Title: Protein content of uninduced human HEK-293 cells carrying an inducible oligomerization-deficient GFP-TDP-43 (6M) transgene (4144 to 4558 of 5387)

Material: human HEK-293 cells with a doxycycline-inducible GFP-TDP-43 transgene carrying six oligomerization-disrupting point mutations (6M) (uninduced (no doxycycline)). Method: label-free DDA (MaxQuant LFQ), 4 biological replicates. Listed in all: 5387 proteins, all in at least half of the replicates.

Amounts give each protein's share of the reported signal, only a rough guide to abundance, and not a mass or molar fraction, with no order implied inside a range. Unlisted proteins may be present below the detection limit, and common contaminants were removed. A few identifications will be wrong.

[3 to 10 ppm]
* ABHD11
* ACP2
* ADA
* ADD2
* ADGRE5
* AGA
* AGTPBP1
* AHNAK2
* AIFM2
* AKAP17A
* ANK2
* ANKRD36B/ANKRD36
* ANKRD39
* ANKRD52
* ANKS1A
* AP4E1
* APTX
* ARAF
* ARF6
* ARHGEF26
* ARL2
* ARL2BP
* ARL6IP5
* ARSB
* ATG2B
* ATP2B3/ATP2B2
* ATP2C1
* ATP5MF
* BAG4
* BARD1
* BECN1
* BEND3
* BLTP3B
* BRMS1L
* BUD23
* C1orf52
* CAMKK2
* CAMSAP3
* CARMIL1
* CASC3
* CASKIN2
* CASP6
* CCDC88C
* CDC25C
* CDC42BPB
* CDK5RAP1
* CEP350
* CHD2
* CHD3
* CHMP2A
* CIBAR1
* CLK3
* CLYBL
* CNOT6
* CNOT8
* COL14A1
* COMMD6
* COQ9
* COX7A2L
* CPNE8
* CPPED1
* CRBN
* CRELD2
* CST3
* CXADR
* CYB5R4
* CYP20A1
* D2HGDH
* DACH1
* DAPK3
* DCP1B
* DCP2
* DDAH2
* DENND4C
* DGCR8
* DHRS11
* DIAPH2
* DMD
* DNAAF2
* DNAJC5
* DNMBP
* DNPH1
* DOCK4
* DOT1L
* DPH2
* DPH5
* DTNBP1
* DUSP11
* DYRK1A
* E2F4
* EAF1/EAF2
* EIF4EBP1
* ELAVL2/ELAVL4
* ELL
* ELP4
* EMB
* ENDOD1
* ENPP1
* ENPP4
* EPM2AIP1
* ERCC2
* ERCC5
* ERLEC1
* ESS2
* EXOSC2
* EYA3
* EZH2
* F11R
* FAIM
* FAM118B
* FAM120B
* FAM20B
* FBXO4
* FHIP2A
* FHL2
* FHL3
* FIBP
* FIGNL1
* FKBP14
* FN3KRP
* FOXP1
* FSAF1
* FUCA1
* FYTTD1
* GALNT3
* GALT
* GARRE1
* GFM2
* GINS4
* GLIPR2
* GNB1L
* GNPDA2
* GOLGA1
* GTF2H1
* GUF1
* HDHD2
* HEATR6
* HMOX1
* HOXB9
* HPCA/HPCAL1/NCALD
* HRAS
* HSPA13
* HTRA2
* IMP4
* INTS2
* INTS4
* INTS5
* INTS6
* IRF2BPL
* IRS2
* ISCA2
* ITGA2
* ITPR2
* ITSN2
* JAK1
* JPH1
* KBTBD7
* KHDC4
* L3HYPDH
* L3MBTL3
* LATS1
* LDAH
* LIN7A
* LIN9
* LIPA
* LLPH
* LMF2
* LMO7
* LRCH1
* LRRC8A
* LRSAM1
* LYPLAL1
* MALT1
* MAN1A2
* MANBAL
* MAP1A
* MAP3K7
* MAPK8
* MAPKAPK5
* MASTL
* MBOAT7
* MCAM
* MCM10
* MCU
* MEA1
* MEAF6
* MECR
* MED12
* MED16
* MED22
* MELK
* METTL14
* METTL5
* MIB1
* MID1
* MIOS
* MIS12
* MLLT1
* MLST8
* MPHOSPH8
* MRTFA
* MTF2
* MTFP1
* MTG1
* MUL1
* MYLK
* N4BP1
* NCK1
* NCOA7
* NCOR2
* NDUFAF1
* NDUFB7
* NECAP1
* NEDD4
* NFIA
* NFRKB
* NMT2
* NOP9
* NOTCH2
* NOVA2/NOVA1
* NPTX1
* NR2C2
* NR2C2AP
* NR2F6
* NRCAM
* NSMCE4A
* NSUN6
* NUB1
* NUMB
* NXN
* OAS3
* ORMDL3
* OS9
* OVCA2
* PCYT2
* PDE4DIP
* PDPK1
* PHKA2
* PIAS4
* PIGK
* PIK3R2
* PIP4K2A
* PKMYT1
* PLEKHA5
* PLEKHA7
* PLEKHG3
* PNISR
* PNKP
* PNMA2
* POLE2
* POLG
* POLR1F
* PPFIBP1
* PPIP5K2
* PPM1B
* PRORP
* PTBP2
* PTPN12
* PTPN2
* PYCR1
* PYCR3
* Uncharacterized protein FLJ45252 (Q6ZSR9)
* QDPR
* RAB11FIP2
* RAB29
* RAB33B
* RAB34
* RAB5B
* RABEP2
* RABEPK
* RABIF
* RALGAPA1
* RALGPS2
* RAPH1
* RASAL2
* RB1CC1
* RBFOX2/RBFOX1
* RBM15B
* RBM7
* RCOR3
* REPIN1
* RFLNB
* RFT1
* RFX5
* RFXANK
* RICTOR
* RILPL1
* RMND5A
* RNF167
* RNF31
* RPAIN
* RPP40
* RPS6KA5
* RPUSD3
* RTN4IP1
* SAMD1
* SAPCD2
* SATB2
* SCAF1
* SCRN2
* SDF2
* SEC11A
* SENP1
* SFT2D3
* SGPP1
* SGSH
* SH3KBP1
* SHPK
* SIKE1
* SIRT5
* SLC35B2
* SLC38A1
* SLC39A14
* SMG5
* SMPDL3B
* SPAG1
* SPAST
* SPATS2L
* SQLE
* SSX2IP
* STING1
* STK10
* STK3
* STK39
* STX16
* SUPT7L
* SV2A
* SWAP70
* SYNJ1
* TAB2
* TADA3
* TAF7
* TAOK2
* TBC1D9B
* TBPL1
* TCEAL4
* TCF25
* TCF3
* TDP2
* TDRD3
* THEM4
* TIPIN
* TLE5
* TMEM192
* TMEM222
* TMEM263
* TMEM30A
* TMT1B
* TMX4
* TONSL
* TOP3A
* TRABD
* TRAPPC12
* TRAPPC5
* TRAPPC9
* TRIM27
* TRIM32
* TRIM65
* TRMT10A
* TSEN34
* TSEN54
* TTC13
* TTC7B
* TTI1
* TUBA1C
* TUBGCP3
* TUT1
* TXNDC15
* UBAC1
* UBE2J1
* UBL5
* UBR1
* UBXN6
* UCKL1
* ULK3
* UNG
* UNK
* UPRT
* USP1
* USP3
* USP30
* USP33
* USP38
* UXT
* VARS2
* VEZT
* VPS18
* VPS26B
* VPS36
* VRK2
* WDFY1
* WDR6
* WDR76
* WDR89
* YEATS2
* YIPF5
* YJU2
* YTHDC1
* ZC3H8
* ZCCHC17
* ZCRB1
* ZDBF2
* ZDHHC13
* ZFC3H1
* ZFP30
* ZFP64
* ZMIZ2/ZMIZ1
* ZNF24
* ZNF462
* ZNF503
* ZNF507
* ZNF512B
* ZNHIT3
* ZWINT
* ZZEF1